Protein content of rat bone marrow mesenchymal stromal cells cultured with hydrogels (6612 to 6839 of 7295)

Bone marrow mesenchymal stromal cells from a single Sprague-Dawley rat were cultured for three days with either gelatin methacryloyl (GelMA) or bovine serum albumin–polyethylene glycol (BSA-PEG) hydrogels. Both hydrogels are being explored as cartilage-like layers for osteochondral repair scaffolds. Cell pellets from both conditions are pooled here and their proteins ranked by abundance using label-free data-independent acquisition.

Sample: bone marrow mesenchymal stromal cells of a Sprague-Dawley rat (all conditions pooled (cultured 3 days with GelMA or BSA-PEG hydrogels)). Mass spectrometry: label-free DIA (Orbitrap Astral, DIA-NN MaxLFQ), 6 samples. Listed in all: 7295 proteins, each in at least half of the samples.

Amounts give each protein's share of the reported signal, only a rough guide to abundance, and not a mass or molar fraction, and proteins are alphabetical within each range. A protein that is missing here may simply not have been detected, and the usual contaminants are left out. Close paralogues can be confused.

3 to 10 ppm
Abitram (Protein Abitram); Actr5 (Actin-related protein 5); Acvr1 (Activin receptor type-1); Adamts15 (ADAM metallopeptidase with thrombospondin type 1 motif, 15); Adat2 (tRNA-specific adenosine deaminase 2); Adgrg6 (Adhesion G protein-coupled receptor G6); Afap1l2 (Actin filament associated protein 1-like 2); Akap11 (A-kinase anchoring protein 11); Akap7 (A-kinase anchor protein 7 isoforms delta and gamma); Alkbh3 (Alpha-ketoglutarate-dependent dioxygenase alkB homolog 3); Ambra1 (Autophagy and beclin 1 regulator 1); Anapc16 (Anaphase-promoting complex subunit 16); Arhgap29 (Rho GTPase-activating protein 29); Asah2 (Neutral ceramidase); Asap2 (ArfGAP with SH3 domain, ankyrin repeat and PH domain 2).
Atf2 (Cyclic AMP-dependent transcription factor ATF-2); Bbs1 (Bardet-Biedl syndrome 1); Bbs4 (Bardet-Biedl syndrome 4); Bcl2l12 (Bcl2 like 12); Bicd1 (BICD cargo adaptor 1); Bloc1s6 (Biogenesis of lysosome-related organelles complex 1 subunit 6); Braf (non-specific serine/threonine protein kinase); Brap (BRCA1 associated protein); C15h14orf119 (Similar to 1700123O20Rik protein); Cacna1c (Voltage-dependent L-type calcium channel subunit alpha-1C); Cbx6 (Chromobox 6); Ccdc28a (Coiled-coil domain containing 28A); Ccdc97 (Coiled-coil domain containing 97); Ccdc9b (Coiled-coil domain containing 9B); Cd320 (CD320 molecule).
Cdk17 (Cyclin-dependent kinase 17); Cdk19 (Cyclin-dependent kinase 19); Cdkn2a (Cyclin-dependent kinase inhibitor 2A); Cdkn2b (Cyclin-dependent kinase 4 inhibitor B); Cdyl (Chromodomain Y-like protein); Cep131 (Centrosomal protein 131); Cep41 (Centrosomal protein 41); Cep44 (Centrosomal protein of 44 kDa); Ces1d (Carboxylesterase 1D); Chmp7 (Charged multivesicular body protein 7); Cnnm2 (Metal transporter CNNM2); Cnrip1 (CB1 cannabinoid receptor-interacting protein 1); Cnst (Consortin, connexin sorting protein); Crtc1 (CREB-regulated transcription coactivator 1); Csnk1g3 (Casein kinase I isoform gamma-3).
Cyp2d4 (Cytochrome P450 2D4); Cyp4f17 (Cytochrome P450, family 4, subfamily f, polypeptide 39); Cyp4v2 (Cytochrome P450 4V2); Dennd5a (DENN domain-containing protein 5A); Dhx57 (DExH-box helicase 57); Dnaaf5 (Dynein, axonemal, assembly factor 5); Dnajc16 (DnaJ homolog subfamily C member 16); Dtx2 (E3 ubiquitin-protein ligase); Dusp12 (Dual specificity protein phosphatase 12); Dync2h1 (Cytoplasmic dynein 2 heavy chain 1); Eaf1 (ELL associated factor 1); Ecd (Ecdysoneless cell cycle regulator); Egfl6 (EGF-like-domain, multiple 6); Egfl7 (Epidermal growth factor-like protein 7); Ehhadh (Peroxisomal bifunctional enzyme).
Eif1ad (Probable RNA-binding protein EIF1AD); Elf2 (E74 like ETS transcription factor 2); Elp4 (Elongator complex protein 4); ENSRNOG00000062438 (Importin 11); Eri1 (3'-5' exoribonuclease 1); Evl (Ena/VASP-like protein); F13a1 (protein-glutamine gamma-glutamyltransferase); F8 (Coagulation factor VIII); Fam174a (Membrane protein FAM174A); Fbxo10 (F-box protein 10); Fbxo3 (F-box only protein 3); Furin (Furin); Fv1 (Friend virus susceptibility 1); Gab1 (GRB2-associated binding protein 1); Gab2 (GRB2-associated binding protein 2).
Gan (Gigaxonin); Gas2l1 (Growth arrest-specific 2 like 1); Gemin6 (Gem (nuclear organelle) associated protein 6); Gpn1 (GPN-loop GTPase); Grem2 (Gremlin); Gstt1 (Glutathione S-transferase theta-1); Haus7 (HAUS augmin-like complex, subunit 7); Heatr5b (HEAT repeat containing 5B); Herc2 (HECT-type E3 ubiquitin transferase); Hfe (Hereditary hemochromatosis protein homolog); Hlcs (Holocarboxylase synthetase); Hmgb3l1 (High mobility group protein B3 pseudogene); Hps3 (Hermansky-Pudlak syndrome 3 protein homolog); Hps6 (BLOC-2 complex member HPS6); Ina (Alpha-internexin).
Ipo8 (Importin 8); Iqce (IQ motif containing E); Ireb2 (Iron-responsive element-binding protein 2); Irf2 (Interferon regulatory factor); Itga6 (Integrin subunit alpha 6); Itih5 (Inter-alpha-trypsin inhibitor heavy chain 5); Itpk1 (Inositol-tetrakisphosphate 1-kinase); Jund (Transcription factor JunD); Kat8 (Histone acetyltransferase KAT8); Katnb1 (Katanin p80 WD40 repeat-containing subunit B1); Ksr1 (Kinase suppressor of ras 1); LOC100912568 (RNA helicase); LOC103694537 (Mediator of RNA polymerase II transcription subunit 14); Lpin2 (phosphatidate phosphatase); Lrrc20 (Leucine rich repeat containing 20).
Mad2l1bp (MAD2L1 binding protein); Mansc1 (MANSC domain containing 1); Map3k3 (Mitogen activated protein kinase kinase kinase 3); Mau2 (MAU2 chromatid cohesion factor homolog); Maz (MYC associated zinc finger protein); Mblac1 (Metallo-beta-lactamase domain-containing protein 1); Mdc1 (Mediator of DNA damage checkpoint protein 1); Med11 (Mediator of RNA polymerase II transcription subunit 11); Med16 (Mediator of RNA polymerase II transcription subunit 16); Med17 (Mediator of RNA polymerase II transcription subunit 17); Med18 (Mediator of RNA polymerase II transcription subunit 18); Med28 (Mediator of RNA polymerase II transcription subunit 28); Mical3 (F-actin monooxygenase); Mmp13 (Collagenase 3); Mpzl1 (Myelin protein zero-like protein 1).
Mrtfa (Myocardin related transcription factor A); Ms4a6b (Membrane-spanning 4-domains, subfamily A, member 6B); Msh6 (DNA mismatch repair protein); Naa38 (N(alpha)-acetyltransferase 38, NatC auxiliary subunit); Nab1 (NGFI-A-binding protein 1); Nacad (NAC alpha domain containing); Naf1 (H/ACA ribonucleoprotein complex non-core subunit NAF1); Nav1 (Neuron navigator 1); Nckipsd (NCK interacting protein with SH3 domain); Nfatc1 (Nuclear factor of activated T-cells 1); Notch3 (Neurogenic locus notch homolog protein 3); Nsun5 (NOP2/Sun RNA methyltransferase 5); Nthl1 (Endonuclease III-like protein 1); Nudt1 (Oxidized purine nucleoside triphosphate hydrolase); Nudt14 (Nudix hydrolase 14).
Ociad2 (OCIA domain containing 2); Ophn1 (Oligophrenin-1); Pacc1 (Proton-activated chloride channel); Paxbp1 (PAX3 and PAX7 binding protein 1); Paxx (PAXX, non-homologous end joining factor); Pde4d (Phosphodiesterase); Pdlim3 (PDZ and LIM domain protein 3); Pdrg1 (p53 and DNA damage-regulated protein 1); Phc2 (Polyhomeotic homolog 2); Phka1 (Phosphorylase b kinase regulatory subunit); Pi4kb (Phosphatidylinositol 4-kinase beta); Pik3cg (phosphatidylinositol-4,5-bisphosphate 3-kinase); Pitpnm1 (Membrane-associated phosphatidylinositol transfer protein 1); Plce1 (1-phosphatidylinositol 4,5-bisphosphate phosphodiesterase epsilon-1); Plekhg5 (Pleckstrin homology domain-containing family G member 5).
Prkrip1 (PRKR interacting protein 1); Prorp (Mitochondrial ribonuclease P catalytic subunit); Prorsd1 (PrdX deacylase domain-containing protein 1); Ptpn13 (Tyrosine-protein phosphatase non-receptor type 13); Purg (Purine-rich element binding protein G); Q6MG12 (Uncharacterized protein C6orf136 homolog); Ralbp1 (RalA binding protein 1); Rb1 (Retinoblastoma-associated protein); Rbmx2 (RNA-binding motif protein, X-linked 2); Rcbtb2 (RCC1 and BTB domain-containing protein 2); Reep4 (Receptor expression-enhancing protein 4); Relb (RELB proto-oncogene, NF-kB subunit); Rem1 (GTP-binding protein); Rfc1 (Replication factor C subunit 1); Rfc3 (Replication factor C subunit 3).
Rfx5 (Regulatory factor X5); Rgs10 (Regulator of G-protein signaling 10); Rictor (RPTOR independent companion of MTOR, complex 2); Rif1 (Replication timing regulatory factor 1); Rig1 (RNA helicase); Rilpl2 (RILP-like protein 2); Rit1 (Ras-like without CAAX 1); Rlim (RING-type E3 ubiquitin transferase); Rmnd1 (Required for meiotic nuclear division 1 homolog); Rogdi (Protein rogdi homolog); Rpa3 (Replication protein A3); Sap30 (Sin3A associated protein 30); Sc5d (Lathosterol oxidase); Scai (Suppressor of cancer cell invasion); Sec11c (Signal peptidase complex catalytic subunit SEC11).
Sec16b (Protein transport protein Sec16B); Serac1 (Protein SERAC1); Setdb1 (SET domain bifurcated histone lysine methyltransferase 1); Sharpin (Sharpin); Sin3b (SIN3 transcription regulator family member B); Sipa1l3 (Signal-induced proliferation-associated 1 like 3); Slc25a35 (Solute carrier family 25, member 35); Smyd2 (N-lysine methyltransferase SMYD2); Snap47 (Synaptosomal-associated protein 47); Sorcs2 (Sortilin-related VPS10 domain containing receptor 2); Spin1 (Spindlin-1); Spire1 (Spire-type actin nucleation factor 1); Spry4 (Sprouty RTK signaling antagonist 4); Srxn1 (Sulfiredoxin 1); Syn2 (Synapsin II).
Synpo2 (Synaptopodin-2); Tada1 (Transcriptional adapter 1); Tada3 (Transcriptional adapter 3); Tbc1d1 (TBC1 domain family member 1); Tbc1d12 (TBC1 domain family member 12); Tbp (TATA-box-binding protein); Tmem222 (Transmembrane protein 222); Tnrc6a (Trinucleotide repeat containing adaptor 6A); Tpgs1 (Tubulin polyglutamylase complex subunit 1); Traf2 (TNF receptor-associated factor); Trim11 (E3 ubiquitin-protein ligase TRIM11); Trpv2 (Transient receptor potential cation channel subfamily V member 2); Tst (Thiosulfate sulfurtransferase); Ttc33 (Tetratricopeptide repeat domain 33); Tubal3 (Tubulin alpha chain).
Tut1 (Speckle targeted PIP5K1A-regulated poly(A) polymerase); Ube2l6 (Ubiquitin/ISG15-conjugating enzyme E2 L6); Ubr3 (E3 ubiquitin-protein ligase); Usp25 (ubiquitinyl hydrolase 1); Usp32 (ubiquitinyl hydrolase 1); Usp48 (Ubiquitin carboxyl-terminal hydrolase 48); Yeats2 (YEATS domain containing 2); Zbtb7b (Zinc finger and BTB domain containing 7B); Zcrb1 (Zinc finger CCHC-type and RNA-binding motif-containing protein 1); Zfp219 (Zinc finger protein 219); Zfp281 (Zinc finger protein 281); Zfp37 (Zinc finger protein 37); Zfp668 (Zinc finger protein 668); Zfp687 (Zinc finger protein 687); Zmat3 (Zinc finger matrin-type protein 3).
Zmym3 (Zinc finger MYM-type containing 3); Zmym4 (Zinc finger MYM-type containing 4); Znf260 (Zinc finger protein 260).